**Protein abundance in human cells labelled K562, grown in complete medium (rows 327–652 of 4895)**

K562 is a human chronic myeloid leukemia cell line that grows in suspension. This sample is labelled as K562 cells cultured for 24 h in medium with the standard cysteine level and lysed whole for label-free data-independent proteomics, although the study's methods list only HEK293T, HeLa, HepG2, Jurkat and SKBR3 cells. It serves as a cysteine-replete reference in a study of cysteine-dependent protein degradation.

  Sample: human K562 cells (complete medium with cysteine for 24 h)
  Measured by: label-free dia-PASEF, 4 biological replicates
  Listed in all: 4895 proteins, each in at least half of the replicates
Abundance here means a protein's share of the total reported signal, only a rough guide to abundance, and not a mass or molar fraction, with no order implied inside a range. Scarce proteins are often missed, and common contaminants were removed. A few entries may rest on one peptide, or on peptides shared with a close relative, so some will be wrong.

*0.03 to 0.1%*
gene_name	accession	protein_name
ACIN1	Q9UKV3	Apoptotic chromatin condensation inducer in the nucleus
ACTG1	P63261	Actin, cytoplasmic 2
ACTN4	O43707	Alpha-actinin-4
ALDOC	P09972	Fructose-bisphosphate aldolase C
ARHGDIA	P52565	Rho GDP-dissociation inhibitor 1
ARPP19	P56211	cAMP-regulated phosphoprotein 19
ATP5F1A	P25705	ATP synthase F(1) complex subunit alpha, mitochondrial
ATP6V1G1	O75348	V-type proton ATPase subunit G 1
BAG2	O95816	BAG family molecular chaperone regulator 2
BID	P55957	BH3-interacting domain death agonist
BSDC1	Q9NW68	BSD domain-containing protein 1
BTF3L4	Q96K17	Transcription factor BTF3 homolog 4
BUB3	O43684	Mitotic checkpoint protein BUB3
CACYBP	Q9HB71	Calcyclin-binding protein
CALB1	P05937	Calbindin
CANX	P27824	Calnexin
CAPZA1	P52907	F-actin-capping protein subunit alpha-1
CAST	P20810	Calpastatin
CAVIN2	O95810	Caveolae-associated protein 2
CBX1	P83916	Chromobox protein homolog 1
CCS	O14618	Copper chaperone for superoxide dismutase
CCT2	P78371	T-complex protein 1 subunit beta
CCT4	P50991	T-complex protein 1 subunit delta
CCT5	P48643	T-complex protein 1 subunit epsilon
CHCHD4	Q8N4Q1	Mitochondrial intermembrane space import and assembly protein 40
CHMP4B	Q9H444	Charged multivesicular body protein 4b
CHMP5	Q9NZZ3	Charged multivesicular body protein 5
CIAPIN1	Q6FI81	Anamorsin
CKB	P12277	Creatine kinase B-type
CKS1B	P61024	Cyclin-dependent kinases regulatory subunit 1
CLTB	P09497	Clathrin light chain B
CMC1	Q7Z7K0	COX assembly mitochondrial protein homolog
COA4	Q9NYJ1	Cytochrome c oxidase assembly factor 4 homolog, mitochondrial
COA6	Q5JTJ3	Cytochrome c oxidase assembly factor 6 homolog
COX17	Q14061	Cytochrome c oxidase copper chaperone
CSTF2	P33240	Cleavage stimulation factor subunit 2
CTSB	P07858	Cathepsin B
CZIB	Q9NWV4	CXXC motif containing zinc binding protein
DBN1	Q16643	Drebrin
DBNL	Q9UJU6	Drebrin-like protein
DCTN2	Q13561	Dynactin subunit 2
DDT	P30046	D-dopachrome decarboxylase
DDX21	Q9NR30	Nucleolar RNA helicase 2
DDX39B	Q13838	Spliceosome RNA helicase DDX39B
DFFA	O00273	DNA fragmentation factor subunit alpha
DHX9	Q08211	ATP-dependent RNA helicase A
DNAJC8	O75937	DnaJ homolog subfamily C member 8
DNAJC9	Q8WXX5	DnaJ homolog subfamily C member 9
DNASE2	O00115	Deoxyribonuclease-2-alpha
DPF2	Q92785	Zinc finger protein ubi-d4
DR1	Q01658	Protein Dr1
DYNLRB1	Q9NP97	Dynein light chain roadblock-type 1
EFHD2	Q96C19	EF-hand domain-containing protein D2
EIF1AX	P47813	Eukaryotic translation initiation factor 1A, X-chromosomal
EIF3G	O75821	Eukaryotic translation initiation factor 3 subunit G
EIF4A1	P60842	Eukaryotic initiation factor 4A-I
EIF4A3	P38919	Eukaryotic initiation factor 4A-III
ELOC	Q15369	Elongin-C
EMD	P50402	Emerin
EPRS1	P07814	Bifunctional glutamate/proline--tRNA ligase
FAF2	Q96CS3	FAS-associated factor 2
FAM136A	Q96C01	Protein FAM136A
FIP1L1	Q6UN15	Pre-mRNA 3'-end-processing factor FIP1
FKBP2	P26885	Peptidyl-prolyl cis-trans isomerase FKBP2
FLNA	P21333	Filamin-A
FSCN1	Q16658	Fascin
FUBP3	Q96I24	Far upstream element-binding protein 3
G3BP1	Q13283	Ras GTPase-activating protein-binding protein 1
G3BP2	Q9UN86	Ras GTPase-activating protein-binding protein 2
GART	P22102	Trifunctional purine biosynthetic protein adenosine-3
GATA1	P15976	Erythroid transcription factor
GMFB	P60983	Glia maturation factor beta
GMNN	O75496	Geminin
GOLGA2	Q08379	Golgin subfamily A member 2
GPI	P06744	Glucose-6-phosphate isomerase
GRPEL1	Q9HAV7	GrpE protein homolog 1, mitochondrial
GSTO1	P78417	Glutathione S-transferase omega-1
GTF2F1	P35269	General transcription factor IIF subunit 1
HCLS1	P14317	Hematopoietic lineage cell-specific protein
HEBP2	Q9Y5Z4	Heme-binding protein 2
HGS	O14964	Hepatocyte growth factor-regulated tyrosine kinase substrate
HNRNPA1	P09651	Heterogeneous nuclear ribonucleoprotein A1
HNRNPH1	P31943	Heterogeneous nuclear ribonucleoprotein H
HNRNPL	P14866	Heterogeneous nuclear ribonucleoprotein L
HNRNPU	Q00839	Heterogeneous nuclear ribonucleoprotein U
HSPA4	P34932	Heat shock 70 kDa protein 4
HYPK	Q9NX55	Huntingtin-interacting protein K
JPT1	Q9UK76	Jupiter microtubule associated homolog 1
KDM5C	P41229	Lysine-specific demethylase 5C
LAMTOR5	O43504	Ragulator complex protein LAMTOR5
LCP1	P13796	Plastin-2
LTV1	Q96GA3	Protein LTV1 homolog
MAGI1	Q96QZ7	Membrane-associated guanylate kinase, WW and PDZ domain-containing protein 1
MANF	P55145	Mesencephalic astrocyte-derived neurotrophic factor
MAPRE1	Q15691	Microtubule-associated protein RP/EB family member 1
MARCKSL1	P49006	MARCKS-related protein
MBNL1	Q9NR56	Muscleblind-like protein 1
MCFD2	Q8NI22	Multiple coagulation factor deficiency protein 2
MCRIP1	C9JLW8	Mapk-regulated corepressor-interacting protein 1
MDH1	P40925	Malate dehydrogenase, cytoplasmic
MIEN1	Q9BRT3	Migration and invasion enhancer 1
MIX23	Q4VC31	Protein MIX23
MRPL50	Q8N5N7	Large ribosomal subunit protein mL50
MSN	P26038	Moesin
MTDH	Q86UE4	Protein LYRIC
MYCBP	Q99417	c-Myc-binding protein
MYH10	P35580	Myosin-10
NAPG	Q99747	Gamma-soluble NSF attachment protein
NDUFS6	O75380	NADH dehydrogenase [ubiquinone] iron-sulfur protein 6, mitochondrial
NDUFV2	P19404	NADH dehydrogenase [ubiquinone] flavoprotein 2, mitochondrial
NENF	Q9UMX5	Neudesin
NES	P48681	Nestin
NME2	P22392	Nucleoside diphosphate kinase B
NOL7	Q9UMY1	U3 small nucleolar RNA-associated protein NOL7
NOLC1	Q14978	Nucleolar and coiled-body phosphoprotein 1
NSFL1C	Q9UNZ2	NSFL1 cofactor p47
NSMCE2	Q96MF7	E3 SUMO-protein ligase NSE2
NUDC	Q9Y266	Nuclear migration protein nudC
NUDCD2	Q8WVJ2	NudC domain-containing protein 2
NUDT5	Q9UKK9	ADP-sugar pyrophosphatase
NUP62	P37198	Nuclear pore glycoprotein p62
PA2G4	Q9UQ80	Proliferation-associated protein 2G4
PAICS	P22234	Bifunctional phosphoribosylaminoimidazole carboxylase/phosphoribosylaminoimidazole succinocarboxamide synthetase
PCNA	P12004	Proliferating cell nuclear antigen
PDIA6	Q15084	Protein disulfide-isomerase A6
PFDN5	Q99471	Prefoldin subunit 5
PGAM1	P18669	Phosphoglycerate mutase 1
PGRMC1	O00264	Membrane-associated progesterone receptor component 1
PHF5A	Q7RTV0	PHD finger-like domain-containing protein 5A
PHPT1	Q9NRX4	14 kDa phosphohistidine phosphatase
PHRF1	Q9P1Y6	PHD and RING finger domain-containing protein 1
PIN1	Q13526	Peptidyl-prolyl cis-trans isomerase NIMA-interacting 1
PIN4	Q9Y237	Peptidyl-prolyl cis-trans isomerase NIMA-interacting 4
POLR1D	P0DPB6	DNA-directed RNA polymerases I and III subunit RPAC2
PPIB	P23284	Peptidyl-prolyl cis-trans isomerase B
PPIE	Q9UNP9	Peptidyl-prolyl cis-trans isomerase E
PPIF	P30405	Peptidyl-prolyl cis-trans isomerase F, mitochondrial
PPP1R14A	Q96A00	Protein phosphatase 1 regulatory subunit 14A
PPP1R14B	Q96C90	Protein phosphatase 1 regulatory subunit 14B
PSMB6	P28072	Proteasome subunit beta type-6
PSME1	Q06323	Proteasome activator complex subunit 1
PTBP1	P26599	Polypyrimidine tract-binding protein 1
PYM1	Q9BRP8	Partner of Y14 and mago
RAB10	P61026	Ras-related protein Rab-10
RACK1	P63244	Small ribosomal subunit protein RACK1
RBM14	Q96PK6	RNA-binding protein 14
RBM4	Q9BWF3	RNA-binding protein 4
RBX1	P62877	E3 ubiquitin-protein ligase RBX1
RNH1	P13489	Ribonuclease inhibitor
RPA3	P35244	Replication protein A 14 kDa subunit
RPL12	P30050	Large ribosomal subunit protein uL11
RPL13	P26373	Large ribosomal subunit protein eL13
RPL22	P35268	Large ribosomal subunit protein eL22
RPL23	P62829	Large ribosomal subunit protein uL14
RPL27A	P46776	Large ribosomal subunit protein uL15
RPL36	Q9Y3U8	Large ribosomal subunit protein eL36
RPL4	P36578	Large ribosomal subunit protein uL4
RPL7A	P62424	Large ribosomal subunit protein eL8
RPL8	P62917	Large ribosomal subunit protein uL2
RPLP0	P05388	Large ribosomal subunit protein uL10
RPS14	P62263	Small ribosomal subunit protein uS11
RPS16	P62249	Small ribosomal subunit protein uS9
RPS29	P62273	Small ribosomal subunit protein uS14
RPS6	P62753	Small ribosomal subunit protein eS6
RPS8	P62241	Small ribosomal subunit protein eS8
RRP15	Q9Y3B9	RRP15-like protein
S100A13	Q99584	Protein S100-A13
S100A6	P06703	Protein S100-A6
S100P	P25815	Protein S100-P
SAMSN1	Q9NSI8	SAM domain-containing protein SAMSN-1
SART1	O43290	U4/U6.U5 tri-snRNP-associated protein 1
SERPINB9	P50453	Serpin B9
SF3B5	Q9BWJ5	Splicing factor 3B subunit 5
SLIRP	Q9GZT3	SRA stem-loop-interacting RNA-binding protein, mitochondrial
SMS	P52788	Spermine synthase
SNAP23	O00161	Synaptosomal-associated protein 23
SNRNP70	P08621	U1 small nuclear ribonucleoprotein 70 kDa
SNRPD2	P62316	Small nuclear ribonucleoprotein Sm D2
SNRPF	P62306	Small nuclear ribonucleoprotein F
SNU13	P55769	NHP2-like protein 1
SOD2	P04179	Superoxide dismutase [Mn], mitochondrial
SPC24	Q8NBT2	Kinetochore protein Spc24
SRP14	P37108	Signal recognition particle 14 kDa protein
SRRM2	Q9UQ35	Serine/arginine repetitive matrix protein 2
SRSF10	O75494	Serine/arginine-rich splicing factor 10
SRSF4	Q08170	Serine/arginine-rich splicing factor 4
SRSF5	Q13243	Serine/arginine-rich splicing factor 5
SSB	P05455	Lupus La protein
SSBP1	Q04837	Single-stranded DNA-binding protein, mitochondrial
SUMO1	P63165	Small ubiquitin-related modifier 1
SYAP1	Q96A49	Synapse-associated protein 1
TARS1	P26639	Threonine--tRNA ligase 1, cytoplasmic
TCEA1	P23193	Transcription elongation factor A protein 1
TCOF1	Q13428	Treacle protein
TCP1	P17987	T-complex protein 1 subunit alpha
TFAM	Q00059	Transcription factor A, mitochondrial
THRAP3	Q9Y2W1	Thyroid hormone receptor-associated protein 3
TIMM10	P62072	Mitochondrial import inner membrane translocase subunit Tim10
TIMM8A	O60220	Mitochondrial import inner membrane translocase subunit Tim8 A
TIMM8B	Q9Y5J9	Mitochondrial import inner membrane translocase subunit Tim8 B
TKT	P29401	Transketolase
TMA7B/TMA7	A0A024R1R8	Translation machinery-associated protein 7B
TMOD3	Q9NYL9	Tropomodulin-3
TPD52L1	Q16890	Tumor protein D53
TPM1	P09493	Tropomyosin alpha-1 chain
TPR	P12270	Nucleoprotein TPR
TRIR	Q9BQ61	Telomerase RNA component interacting RNase
TXN2	Q99757	Thioredoxin, mitochondrial
UBAC1	Q9BSL1	Ubiquitin-associated domain-containing protein 1
UBAP2L	Q14157	Ubiquitin-associated protein 2-like
UBE2K	P61086	Ubiquitin-conjugating enzyme E2 K
UBE2N	P61088	Ubiquitin-conjugating enzyme E2 N
UBE2V2	Q15819	Ubiquitin-conjugating enzyme E2 variant 2
UCHL3	P15374	Ubiquitin carboxyl-terminal hydrolase isozyme L3
UFM1	P61960	Ubiquitin-fold modifier 1
UIMC1	Q96RL1	BRCA1-A complex subunit RAP80
UQCRB	P14927	Cytochrome b-c1 complex subunit 7
VBP1	P61758	Prefoldin subunit 3
VCP	P55072	Transitional endoplasmic reticulum ATPase
YBX3	P16989	Y-box-binding protein 3
YWHAH	Q04917	14-3-3 protein eta
ZC3H15	Q8WU90	Zinc finger CCCH domain-containing protein 15
ZNF207	O43670	BUB3-interacting and GLEBS motif-containing protein ZNF207
ZNF324/ZNF324B	O75467	Zinc finger protein 324A
ZNRD2	O60232	Protein ZNRD2
ZPR1	O75312	Zinc finger protein ZPR1
ZRANB2	O95218	Zinc finger Ran-binding domain-containing protein 2
ZYX	Q15942	Zyxin

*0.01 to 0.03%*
gene	accession	description
AAMDC	Q9H7C9	Mth938 domain-containing protein
AARS1	P49588	Alanine--tRNA ligase, cytoplasmic
AK1	P00568	Adenylate kinase isoenzyme 1
ARF4	P18085	ADP-ribosylation factor 4
ATG3	Q9NT62	Ubiquitin-like-conjugating enzyme ATG3
ATP5ME	P56385	ATP synthase F(0) complex subunit e, mitochondrial
ATXN7L3B	Q96GX2	Ataxin-7-like protein 3B
C9orf78	Q9NZ63	Splicing factor C9orf78
CALCOCO1	Q9P1Z2	Calcium-binding and coiled-coil domain-containing protein 1
CAPZB	P47756	F-actin-capping protein subunit beta
CAVIN1	Q6NZI2	Caveolae-associated protein 1
CBFB	Q13951	Core-binding factor subunit beta
CCDC6	Q16204	Coiled-coil domain-containing protein 6
CCT6A	P40227	T-complex protein 1 subunit zeta
CCT7	Q99832	T-complex protein 1 subunit eta
CHCHD10	Q8WYQ3	Coiled-coil-helix-coiled-coil-helix domain-containing protein 10, mitochondrial
CHTOP	Q9Y3Y2	Chromatin target of PRMT1 protein
CMC2	Q9NRP2	COX assembly mitochondrial protein 2 homolog
COA7	Q96BR5	Cytochrome c oxidase assembly factor 7
COX4I1	P13073	Cytochrome c oxidase subunit 4 isoform 1, mitochondrial
CWC15	Q9P013	Spliceosome-associated protein CWC15 homolog
CYREN	Q9BWK5	Cell cycle regulator of non-homologous end joining
DARS1	P14868	Aspartate--tRNA ligase, cytoplasmic
DNPH1	O43598	5-hydroxymethyl-dUMP N-hydrolase
DRAP1	Q14919	Dr1-associated corepressor
EEF1G	P26641	Elongation factor 1-gamma
EHD1	Q9H4M9	EH domain-containing protein 1
EPB41	P11171	Protein 4.1
GDI2	P50395	Rab GDP dissociation inhibitor beta
GLRX5	Q86SX6	Glutaredoxin-related protein 5, mitochondrial
GMFG	O60234	Glia maturation factor gamma
GPN2	Q9H9Y4	GPN-loop GTPase 2
GRB2	P62993	Growth factor receptor-bound protein 2
HDGFL2	Q7Z4V5	Hepatoma-derived growth factor-related protein 2
HEXIM1	O94992	Protein HEXIM1
HNRNPR	O43390	Heterogeneous nuclear ribonucleoprotein R
HSBP1	O75506	Heat shock factor-binding protein 1
HYOU1	Q9Y4L1	Hypoxia up-regulated protein 1
IGF2BP3	O00425	Insulin-like growth factor 2 mRNA-binding protein 3
KGD4	P82909	Alpha-ketoglutarate dehydrogenase component 4
KHDRBS1	Q07666	KH domain-containing, RNA-binding, signal transduction-associated protein 1
KPNB1	Q14974	Importin subunit beta-1
LAMP1	P11279	Lysosome-associated membrane glycoprotein 1
MAP1B	P46821	Microtubule-associated protein 1B
MATR3	P43243	Matrin-3
MCM3	P25205	DNA replication licensing factor MCM3
MYH9	P35579	Myosin-9
NDUFA8	P51970	NADH dehydrogenase [ubiquinone] 1 alpha subcomplex subunit 8
NOP16	Q9Y3C1	Nucleolar protein 16
NUBP1	P53384	Cytosolic Fe-S cluster assembly factor NUBP1
NUP214	P35658	Nuclear pore complex protein Nup214
PAGE1	O75459	P antigen family member 1
PDIA4	P13667	Protein disulfide-isomerase A4
PEA15	Q15121	Astrocytic phosphoprotein PEA-15
PGD	P52209	6-phosphogluconate dehydrogenase, decarboxylating
PHGDH	O43175	D-3-phosphoglycerate dehydrogenase
PNN	Q9H307	Pinin
POLR2F	P61218	DNA-directed RNA polymerases I, II, and III subunit RPABC2
POMP	Q9Y244	Proteasome maturation protein
PPP1R12A	O14974	Protein phosphatase 1 regulatory subunit 12A
PPP1R2	P41236	Protein phosphatase inhibitor 2
PRMT1	Q99873	Protein arginine N-methyltransferase 1
PRRC2A	P48634	Protein PRRC2A
PRRC2C	Q9Y520	Protein PRRC2C
PSMA1	P25786	Proteasome subunit alpha type-1
PSMA4	P25789	Proteasome subunit alpha type-4
RAB15	P59190	Ras-related protein Rab-15
RPL11	P62913	Large ribosomal subunit protein uL5
RPL19	P84098	Large ribosomal subunit protein eL19
RPL30	P62888	Large ribosomal subunit protein eL30
RPL38	P63173	Large ribosomal subunit protein eL38
RPL6	Q02878	Large ribosomal subunit protein eL6
RPL7	P18124	Large ribosomal subunit protein uL30
RPS15A	P62244	Small ribosomal subunit protein uS8
RPS18	P62269	Small ribosomal subunit protein uS13
RPS20	P60866	Small ribosomal subunit protein uS10
RPS3	P23396	Small ribosomal subunit protein uS3
RPS4X	P62701	Small ribosomal subunit protein eS4, X isoform
RPS9	P46781	Small ribosomal subunit protein uS4
RRS1	Q15050	Ribosome biogenesis regulatory protein homolog
SFPQ	P23246	Splicing factor, proline- and glutamine-rich
SMNDC1	O75940	Survival of motor neuron-related-splicing factor 30
SNW1	Q13573	SNW domain-containing protein 1
SNX3	O60493	Sorting nexin-3
SP100	P23497	Nuclear autoantigen Sp-100
SURF6	O75683	Surfeit locus protein 6
TACC3	Q9Y6A5	Transforming acidic coiled-coil-containing protein 3
TOP1	P11387	DNA topoisomerase 1
TPX2	Q9ULW0	Targeting protein for Xklp2
TRA2A	Q13595	Transformer-2 protein homolog alpha
TSSC4	Q9Y5U2	U5 small nuclear ribonucleoprotein TSSC4
U2AF1	Q01081	Splicing factor U2AF 35 kDa subunit
UBA2	Q9UBT2	SUMO-activating enzyme subunit 2
UBL4A	P11441	Ubiquitin-like protein 4A
USP14	P54578	Ubiquitin carboxyl-terminal hydrolase 14
WARS1	P23381	Tryptophan--tRNA ligase, cytoplasmic
YTHDF2	Q9Y5A9	YTH domain-containing family protein 2
ZNF706	Q9Y5V0	Zinc finger protein 706